NCU05837 Vacuolar protein sorting-associated protein, Neurospora crassa [Q7S5K6]

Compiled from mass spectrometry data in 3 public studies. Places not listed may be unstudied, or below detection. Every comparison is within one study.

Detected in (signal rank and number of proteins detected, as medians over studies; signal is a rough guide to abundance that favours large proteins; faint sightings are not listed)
conidia — #420 of 3600 (1 study)
mycelium — #510 of 3600 (1 study)
cultured cells — #1800 of 3200 (2 studies, 1700 to 1900)